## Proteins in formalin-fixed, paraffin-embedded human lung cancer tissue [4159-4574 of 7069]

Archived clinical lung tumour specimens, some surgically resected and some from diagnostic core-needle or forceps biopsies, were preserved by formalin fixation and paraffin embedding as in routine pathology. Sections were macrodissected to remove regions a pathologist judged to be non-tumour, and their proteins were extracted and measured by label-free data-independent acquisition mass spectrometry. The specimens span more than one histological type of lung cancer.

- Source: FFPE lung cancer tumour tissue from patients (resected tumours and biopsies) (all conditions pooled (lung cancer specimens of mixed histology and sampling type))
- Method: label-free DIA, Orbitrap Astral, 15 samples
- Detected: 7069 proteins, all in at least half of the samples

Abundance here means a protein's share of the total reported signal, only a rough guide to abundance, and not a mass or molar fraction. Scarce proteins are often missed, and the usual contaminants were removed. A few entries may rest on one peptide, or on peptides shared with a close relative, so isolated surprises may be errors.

Gene,Amount (ppm)
BDNF,19
TOR1B,19
PBLD,19
FAM234A,19
GTPBP6,19
NT5DC1,19
TUBA1C,19
RNASE4,19
CSTF3,19
RAB3IP,19
SORL1,19
THEMIS2,19
HPGD,19
ACP6,19
ODF2L,19
CDKN2C,19
VSIR,19
OSBPL9,19
TNPO2,19
ACTR10,19
MRPL42,19
PXN,19
WWC3,19
BAG4,19
DCTN5,19
KATNAL1,19
STAU2,19
TRAF3IP1,19
EMC4,19
PLBD1,19
DFFA,19
WDR36,19
CSNK1A1,19
COG3,19
STX16,19
CD3G,19
ADO,19
BRAP,19
APBB1IP,19
ETFDH,19
OSBPL11,19
DCAF6,19
SPP1,19
RPAP1,19
TANK,19
ESS2,19
CTCF,19
TOR4A,19
H2BC5,19
ATRAID,19
ELP4,19
TMBIM6,19
GPC4,19
LRRC41,19
TRAPPC4,19
PDXP,19
SERPINA10,19
USP13,18
CYP4B1,18
NAA50,18
MYD88,18
RPE,18
SDHAF4,18
TSR2,18
CLPB,18
RNF25,18
LNPEP,18
MGST1,18
FIP1L1,18
CRELD1,18
ZAP70,18
ABAT,18
AAMP,18
PQBP1,18
LIMCH1,18
CCNT1,18
VARS2,18
ORC2,18
PTPN18,18
CNNM3,18
SGPL1,18
UBR3,18
SMAP1,18
TP53I11,18
MT-ATP6,18
POLR1C,18
PIR,18
ARFIP2,18
ZNF346,18
TAF5,18
MORF4L2,18
RHOB,18
PHKB,18
ZNF185,18
DGUOK,18
SELENOK,18
PAPLN,18
DTD1,18
UBXN6,18
XPO4,18
ADH1C,18
IMPA2,18
AAAS,18
ACSS3,18
BAIAP2,18
ARHGAP29,18
ELAPOR1,18
DOCK11,18
STAB1,18
TXN2,18
UQCR10,18
PTPRE,18
SESTD1,18
NUP210,18
FAF1,18
MYBBP1A,18
OPLAH,18
PTPRK,18
IGHV2-70D,18
CRLF3,18
SERPINA5,18
ATP2A3,18
TACO1,18
DHX30,18
PLCG2,18
STRN,18
HDAC3,18
IPO8,18
ALOX15,18
PYGM,18
TRIP10,18
SPIN1,18
SLC35A2,18
GABPA,18
RPP38,18
NDUFA3,18
BICD2,18
DSC2,18
RIDA,18
TMEM19,18
ATXN3,18
GDAP1,18
ECHDC3,18
BCL2L13,18
ENG,18
CBL,18
PRPF6,18
TGOLN2,18
ITPA,18
ACSF3,18
PEG10,18
CBR3,18
WDR7,18
CFHR5,18
RCC1L,18
SPG21,18
STK26,18
ORC3,18
MTREX,18
SH3PXD2A,18
CIAO3,18
MSI2,18
PTER,17
OASL,17
GRHL2,17
EIF2B2,17
DNAJC2,17
MAMDC2,17
EXOC3,17
RBM34,17
ASCC3,17
DCTN6,17
HECTD1,17
XRN1,17
PPIC,17
MICAL3,17
ARID1B,17
BSPRY,17
MTA1,17
ODF2,17
METTL5,17
MFN1,17
ADGRV1,17
RHBDD1,17
PRPF4B,17
ITCH,17
F5,17
KDM5C,17
WNT2,17
URI1,17
MAP2K4,17
STBD1,17
CHEK2,17
DNAJC17,17
MRPS25,17
HPGDS,17
SH3BP2,17
CA13,17
EPS8,17
NT5DC2,17
NUDCD3,17
DNAJC13,17
SLX9,17
FLRT3,17
MAP4K5,17
PRXL2A,17
KCTD14,17
CSTF2T,17
OR1M1,17
SDCCAG8,17
DNAJC21,17
C20orf27,17
FUCA2,17
SHC1,17
TMBIM1,17
TCEA3,17
RUFY2,17
CA4,17
ESAM,17
COQ6,17
WNT9A,17
DHX57,17
RAB4A,17
ZHX2,17
TNFAIP8,17
IQSEC1,17
SMCHD1,17
IWS1,17
ITGB3,17
ABCA3,17
TRMT2A,17
TRIM21,17
LRATD2,17
NUP37,17
GRK6,17
PIP4K2B,17
PTP4A2,17
HERC2,17
BECN1,17
POMGNT2,17
RABGEF1,17
PDE5A,17
OSBPL8,17
STK3,17
SQSTM1,17
MDM1,17
FARP1,17
TAB1,17
GALNT10,17
SETD1A,17
KHDRBS3,17
TATDN1,17
CD34,17
UBASH3B,17
HID1,17
CDC40,17
CCDC9B,17
PSPH,17
POLR1E,17
FCHSD1,17
PPP2R5C,17
GNA15,17
PRX,17
TMEM230,17
ABCB6,17
LIMS2,17
CMC2,17
PICK1,17
NDUFA4L2,17
SPINK5,17
AUH,17
EIF2AK3,17
NME6,17
VAV2,17
MAP2K3,17
CYB5R2,17
ARL2BP,17
VWA5A,17
MTMR12,17
COPS7A,17
DDX20,17
DOCK2,17
NT5C2,17
STK17B,17
CADPS2,17
HSPB11,17
CHKB,17
SNX8,17
SERPINA4,17
VPS53,17
HSPA12B,17
TMEM63B,17
ISLR,17
PUDP,17
SAAL1,16
TBC1D5,16
MRPS2,16
C1D,16
PWP1,16
ARL6IP4,16
RAB29,16
RABGGTB,16
RAB34,16
CHRDL1,16
LAD1,16
INSR,16
EDEM3,16
ODF3B,16
DOCK9,16
PDK1,16
COX20,16
MX2,16
TCOF1,16
PIK3C2A,16
NEDD4,16
ATP8A1,16
TRAPPC1,16
MAST4,16
JAGN1,16
CD276,16
COL4A4,16
ARHGEF16,16
ZC2HC1A,16
COASY,16
GZMA,16
SDHC,16
SEC24B,16
YIPF4,16
COQ5,16
PPIL4,16
YTHDF3,16
FBXO28,16
CAPN5,16
MPLKIP,16
CCDC90B,16
CNOT3,16
B3GLCT,16
MCL1,16
IGHV3-35,16
STXBP4,16
NFIA,16
UPP1,16
MAPRE3,16
UNG,16
ATG2A,16
RPRD1A,16
GRK2,16
ZNF692,16
ANGPTL2,16
HMG20B,16
CELSR1,16
TRIM32,16
RING1,16
TFPI,16
LIMK2,16
ATP11C,16
RBM7,16
MBLAC2,16
PPIG,16
GOLIM4,16
PUM1,16
RETREG3,16
MFSD6,16
PRPSAP1,16
ICAM2,16
DICER1,16
DNASE1L3,16
C11orf68,16
STX10,16
KYAT3,16
IRGQ,16
UBA52,16
IGF1R,16
FAM3A,16
ERGIC2,16
DCTPP1,16
AKAP10,16
ABCC1,16
SLC35F6,16
CNOT6L,16
AGO3,16
WASHC3,16
NUBP1,16
TEPSIN,16
STK11IP,16
METTL26,16
CGGBP1,16
AKAP17A,16
KXD1,16
CDK2,16
WDR11,16
DAPK1,16
CFD,16
STARD10,16
EXOC6B,16
COBL,16
CREBBP,16
EXOSC9,16
EXOC7,16
SYNJ1,16
MIEN1,16
MADD,16
C4orf3,16
PLEK2,16
RARS2,16
ENPP1,16
KLC1,16
GPC6,16
COBLL1,16
ANKMY2,16
MRPL10,16
ACBD6,16
PCOLCE,16
GBP5,16
OSBPL5,16
RBPJ,15